# Gna13 (Guanine nucleotide-binding protein subunit alpha-13), Mus musculus [P27601] (entries 1 to 209 of 418)

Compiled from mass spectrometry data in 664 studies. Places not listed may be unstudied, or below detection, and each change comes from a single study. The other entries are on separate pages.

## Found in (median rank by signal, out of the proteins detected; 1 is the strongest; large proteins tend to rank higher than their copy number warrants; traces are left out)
  kidney glomerulus; no. 74 of 8800 (1 study)
  cerebral microvessels; no. 41 of 2300 (1 study)
  mast cells; no. 140 of 6600 (1 study)
  gonadal white adipocytes; no. 310 of 7600 (1 study)
  IMG microglial cells; no. 320 of 7700 (2 studies, 120 to 520)
  astrocytes; no. 310 of 6800 (2 studies, 280 to 340)
  γδT17 cells; no. 290 of 6100 (1 study)
  stomach; no. 390 of 7700 (3 studies, 240 to 860)
  intestinal crypts; no. 350 of 3800 (2 studies, 72 to 630)
  nucleus pulposus; no. 410 of 4300 (1 study)
  MEF cells; no. 510 of 5100 (1 study)
  small intestine epithelium; no. 480 of 4200 (2 studies, 83 to 890)
  superior mesenteric artery; no. 370 of 2400 (1 study)
  ventral tegmental area; no. 430 of 3200 (1 study)
  colon epithelium (Mus musculus with Citrobacter rodentium); no. 630 of 6300 (1 study)
  hippocampal neurons; no. 710 of 7300 (2 studies, 66 to 1400)
  visceral adipose tissue; no. 790 of 8700 (1 study)
  liver sinusoidal endothelial cells; no. 730 of 6500 (1 study)
  T-cell blasts; no. 600 of 4100 (1 study)
  gastric epithelial cells; no. 620 of 4400 (1 study)
  spinal cord macrophages; no. 900 of 8400 (1 study)
  lymph node T cells; no. 830 of 7000 (1 study)
  cortical astrocytes; no. 830 of 6500 (1 study)
  forebrain; no. 910 of 7600 (1 study)
  Th2 cells; no. 910 of 7200 (2 studies, 670 to 1100)
  large intestine; no. 920 of 7300 (1 study)
  liver-recruited macrophages; no. 760 of 4600 (1 study)
  cultured microglia; no. 940 of 7000 (1 study)
  aortic root; no. 560 of 2400 (1 study)
  dentate gyrus; no. 700 of 3800 (2 studies, 140 to 1300)
  midbrain; no. 820 of 5100 (1 study)
  prefrontal cortex; no. 870 of 5600 (4 studies, 770 to 1500)
  hypothalamus; no. 730 of 3900 (9 studies, middle half 650 to 840)
  liver endothelial cells; no. 760 of 4100 (1 study)
  spleen; no. 960 of 6300 (12 studies, middle half 530 to 1800)
  adipose tissue; no. 980 of 6500 (1 study)
  nucleus accumbens; no. 490 of 1600 (4 studies, 43 to 1100)
  intestinal villus; no. 400 of 1000 (1 study)
  preosteoclasts; no. 950 of 5600 (1 study)
  thalamus; no. 910 of 5200 (2 studies, 830 to 1000)
  colon epithelial cells; no. 880 of 4700 (5 studies, 770 to 2900)
  thymus; no. 1100 of 7800 (3 studies, 970 to 1800)
  macrophages; no. 960 of 5500 (2 studies, 690 to 1200)
  intestinal epithelial cells; no. 1100 of 7300 (1 study)
  back skin dermis; no. 580 of 1900 (1 study)
  hepatoma cells; no. 1200 of 8600 (1 study)
  circle of Willis; no. 840 of 4000 (1 study)
  intestinal crypt (Paneth cell-enriched); no. 430 of 1000 (1 study)
  hippocampal slice culture; no. 580 of 1800 (1 study)
  gonadal adipose tissue; no. 1100 of 6400 (1 study)
  lung tumor; no. 1000 of 5500 (1 study)
  brain; no. 950 of 4700 (42 studies, middle half 650 to 1300)
  blood myeloid cells; no. 1100 of 6000 (1 study)
  lung neutrophils; no. 900 of 4000 (2 studies, 870 to 920)
  bone marrow-derived dendritic cells (Mus musculus with Murine coronavirus); no. 720 of 2600 (1 study)
  bone marrow-derived dendritic cells; no. 720 of 2600 (1 study)
  glomerular endothelial cells; no. 910 of 4000 (1 study)
  intestine; no. 1100 of 6000 (4 studies, 460 to 1700)
  spinal cord; no. 840 of 3300 (5 studies, 360 to 1600)
  dorsal root ganglion macrophages; no. 630 of 1900 (1 study)
  lung; no. 1100 of 5400 (20 studies, middle half 550 to 1500)
  glomeruli; no. 1500 of 9700 (1 study)
  cortical thymic epithelial cells; no. 800 of 2900 (1 study)
  bone marrow neutrophils; no. 960 of 4000 (3 studies, 830 to 2000)
  Neuro-2a cells; no. 1100 of 5200 (4 studies, 940 to 1300)
  NSC-34 cells; no. 1200 of 6300 (1 study)
  microglia; no. 1100 of 5600 (10 studies, middle half 840 to 1500)
  brainstem; no. 1100 of 5000 (2 studies, 520 to 1700)
  frontal cortex; no. 1200 of 5400 (2 studies, 960 to 1300)
  brown adipose tissue; no. 1100 of 4700 (8 studies, middle half 410 to 1500)
  ear dermis; no. 710 of 2000 (1 study)
  small intestine; no. 1200 of 6000 (2 studies, 450 to 2000)
  dorsal root ganglion; no. 1400 of 7900 (3 studies, 450 to 2000)
  hippocampus; no. 1100 of 4200 (41 studies, middle half 930 to 1200)
  bone marrow; no. 1300 of 6200 (3 studies, 740 to 1800)
  T cells; no. 1300 of 6100 (3 studies, 1000 to 2000)
  kidney; no. 1200 of 5100 (27 studies, middle half 890 to 1500)
  distal colon; no. 1300 of 6000 (1 study)
  striatum; no. 1200 of 5400 (8 studies, middle half 1100 to 1500)
  pulmonary artery smooth muscle cells; no. 800 of 2200 (1 study)
  RAW264.7 cells; no. 1200 of 5100 (4 studies, 350 to 2500)
  corpus callosum; no. 1200 of 5100 (2 studies, 930 to 1500)
  C2C12 cells; no. 1300 of 6100 (2 studies, 240 to 2400)
  splenic red pulp macrophages; no. 1400 of 6400 (1 study)
  neural stem cells; no. 1100 of 4000 (3 studies, 480 to 2200)
  intestinal smooth muscle; no. 550 of 960 (1 study)
  ileum; no. 1400 of 6100 (1 study)
  mesangial cells; no. 1100 of 3500 (1 study)
  proximal colon; no. 1400 of 5900 (1 study)
  CD4+ T cells; no. 1500 of 6600 (8 studies, middle half 1300 to 2000)
  ML-1 cells; no. 1500 of 7000 (1 study)
  spleen B cells; no. 1400 of 5900 (2 studies, 1300 to 1500)
  spinal cord stem cell cultures; no. 1300 of 4900 (1 study)
  cerebral cortex; no. 1300 of 4800 (14 studies, middle half 1100 to 1700)
  bone marrow-derived macrophages; no. 1200 of 4300 (12 studies, middle half 820 to 1400)
  subcutaneous white adipose tissue; no. 1500 of 6100 (3 studies, 1100 to 1700)
  right atrium; no. 1400 of 5500 (2 studies, 230 to 2500)
  cerebellum; no. 1100 of 3500 (10 studies, middle half 820 to 1300)
  peritoneal macrophages; no. 1500 of 6800 (1 study)
  pluripotent stem cells; no. 1600 of 7000 (1 study)
  thoracic aorta; no. 1700 of 7900 (1 study)
  cortex; no. 1200 of 4200 (3 studies, 470 to 1800)
  Paneth cells (Mus musculus with Salmonella enterica); no. 1300 of 4600 (1 study)
  epididymal white adipose tissue; no. 1400 of 5500 (4 studies, 1000 to 2400)
  Paneth cells; no. 1300 of 4600 (1 study)
  cortical cultures; no. 1300 of 4200 (1 study)
  subcutaneous adipose tissue; no. 1500 of 6200 (2 studies, 690 to 2400)
  CD8+ T cells; no. 1600 of 6500 (15 studies, middle half 990 to 2000)
  left atrium; no. 1400 of 5300 (2 studies, 250 to 2600)
  medial forebrain bundle; no. 760 of 1500 (1 study)
  brain endothelial cells; no. 1300 of 4300 (5 studies, 180 to 1900)
  Th17 cells; no. 1300 of 4600 (2 studies, 850 to 1800)
  ventral mesencephalon; no. 760 of 1500 (1 study)
  soleus muscle; no. 1400 of 4800 (5 studies, 1300 to 2300)
  activated splenocytes; no. 1400 of 5000 (1 study)
  sciatic nerve; no. 1500 of 5500 (6 studies, 760 to 1900)
  cortico-hippocampal neurons; no. 1300 of 3800 (1 study)
  pancreas; no. 1800 of 7400 (2 studies, 1700 to 1900)
  podocytes; no. 1600 of 5500 (2 studies, 690 to 2400)
  blood plasma; no. 1000 of 2400 (1 study)
  jejunum; no. 1400 of 4500 (4 studies, 740 to 2700)
  aorta; no. 1400 of 4400 (3 studies, 160 to 1700)
  bone marrow inflammatory monocytes; no. 1800 of 6700 (1 study)
  alveolar macrophages; no. 1400 of 4000 (1 study)
  B cells; no. 1700 of 6000 (3 studies, 1600 to 3100)
  cortical cultures (Mus musculus with Human alphaherpesvirus 1); no. 1400 of 4100 (1 study)
  spinal cord neural stem cells; no. 1600 of 5400 (1 study)
  paw skin; no. 1800 of 6900 (2 studies, 1700 to 1900)
  activated CD4+ T cells; no. 1500 of 4600 (2 studies)
  calvaria; no. 1500 of 4600 (1 study)
  blood basophils; no. 1300 of 3700 (1 study)
  cortical neurons (Mus musculus with West Nile virus); no. 1500 of 4800 (1 study)
  cytotoxic T cells; no. 1800 of 6600 (5 studies, 1300 to 1900)
  Hoxb8-derived macrophages; no. 1600 of 5100 (2 studies, 1200 to 2000)
  B16 cells; no. 1700 of 5600 (1 study)
  cecal submucosal edema; no. 1000 of 2100 (1 study)
  femur; no. 1800 of 6200 (1 study)
  pancreatic cancer cells; no. 1900 of 7100 (1 study)
  mixed forebrain culture; no. 1300 of 3300 (1 study)
  caudate putamen; no. 880 of 1500 (1 study)
  suprachiasmatic nucleus; no. 890 of 1500 (1 study)
  embryonic cerebral cortex; no. 1800 of 6200 (2 studies, 1200 to 2400)
  reticulocytes; no. 1000 of 2000 (1 study)
  kidney tubules; no. 1800 of 6100 (2 studies, 1800 to 1900)
  N9 microglia; no. 1900 of 6300 (1 study)
  anterior presomitic mesoderm; no. 2100 of 7500 (1 study)
  posterior presomitic mesoderm; no. 2100 of 7400 (1 study)
  embryo head; no. 2100 of 7400 (1 study)
  muscle; no. 1400 of 3500 (2 studies, 1100 to 1800)
  ovary; no. 2000 of 6900 (2 studies, 740 to 3300)
  peritoneal mast cells; no. 1700 of 4700 (1 study)
  forearm bone; no. 1900 of 6400 (1 study)
  gastrocnemius muscle; no. 1600 of 4100 (3 studies, 870 to 2700)
  synovial fluid; no. 1100 of 2000 (1 study)
  pelvis; no. 1900 of 6100 (1 study)
  heart left ventricle; no. 1800 of 5100 (2 studies, 1500 to 2000)
  skin; no. 1300 of 2600 (3 studies, 420 to 1300)
  glomerulus; no. 1600 of 4200 (5 studies, 550 to 2600)
  skeletal muscle; no. 1500 of 3800 (9 studies, middle half 1200 to 1700)
  pancreatic islets; no. 2100 of 7200 (4 studies, 1500 to 2900)
  heart; no. 1700 of 4700 (15 studies, middle half 1300 to 2300)
  gastruloids; no. 1800 of 5000 (1 study)
  MIN6 cells; no. 1900 of 5600 (2 studies, 1800 to 2000)
  bone marrow pro/pre-B cells; no. 1600 of 4200 (1 study)
  pericytes; no. 1800 of 5000 (1 study)
  neocortex; no. 1800 of 5100 (1 study)
  osteoclasts; no. 1500 of 3400 (1 study)
  somites; no. 2200 of 7500 (1 study)
  hepatocytes; no. 1600 of 3900 (5 studies, 1200 to 2000)
  MH22a cells; no. 2100 of 6300 (1 study)
  diaphragm; no. 2000 of 6100 (1 study)
  olfactory bulb; no. 1600 of 3600 (3 studies, 1500 to 2500)
  cortical neurons; no. 2000 of 6000 (5 studies, 1800 to 2700)
  lens fiber cells; no. 1300 of 2300 (1 study)
  inhibitory forebrain neurons; no. 1600 of 3800 (1 study)
  colon; no. 1700 of 3900 (9 studies, middle half 1500 to 2000)
  naive CD4+ T cells; no. 1600 of 3500 (4 studies, 880 to 1600)
  immortalized macrophages; no. 1600 of 3400 (2 studies, 1300 to 1900)
  lymph node fibroblastic reticular cells; no. 1400 of 2800 (1 study)
  colon (Mus musculus with Citrobacter rodentium); no. 1900 of 4700 (1 study)
  testis; no. 2200 of 6600 (6 studies, 320 to 3500)
  primary neurons; no. 2600 of 9200 (1 study)
  intestinal organoids; no. 2000 of 5300 (2 studies)
  naive CD8+ T cells; no. 1900 of 4700 (2 studies, 1400 to 2400)
  pancreatic cancer organoids; no. 2000 of 5100 (1 study)
  calvarial osteoblasts; no. 1900 of 4800 (1 study)
  embryonic stem cells; no. 2000 of 5000 (23 studies, middle half 1600 to 2600)
  tendon; no. 1500 of 3000 (2 studies, 610 to 2400)
  tenocytes; no. 2200 of 6200 (1 study)
  full-grown oocytes; no. 1700 of 3800 (2 studies, 1300 to 2100)
  retina; no. 1900 of 4500 (8 studies, middle half 1100 to 2900)
  immortalized bone marrow-derived macrophages; no. 2000 of 5100 (3 studies, 1100 to 2400)
  cecum; no. 1900 of 4200 (1 study)
  neural retina; no. 2300 of 6200 (2 studies, 1600 to 3000)
  kidney (Mus musculus with Mouse kidney parvovirus); no. 1300 of 2100 (1 study)
  cardiomyocytes; no. 2200 of 5800 (2 studies, 1900 to 2500)
  activated B cells; no. 2600 of 7800 (2 studies, 1500 to 3600)
  spermatocytes; no. 2400 of 7000 (1 study)
  left ventricle; no. 2000 of 4800 (3 studies, 330 to 3100)
  preMegE bone marrow progenitors; no. 1900 of 4200 (1 study)
  bone marrow-derived macrophages (Mus musculus with Mycobacterium avium); no. 1300 of 2100 (1 study)
  spermatogonia; no. 2300 of 5900 (2 studies, 1900 to 2600)
  AML12 cells; no. 2200 of 5800 (2 studies, 1600 to 2900)
  hematopoietic progenitor cells; no. 2400 of 6600 (1 study)
  peritoneal exudate cells; no. 2000 of 4700 (1 study)
  spleen T cells; no. 1700 of 3300 (1 study)
  right ventricle; no. 2100 of 4900 (3 studies, 340 to 3100)
  NIH-3T3 cells; no. 2200 of 5700 (5 studies, 1600 to 2800)
  alveolar type 2 cells; no. 1800 of 3700 (1 study)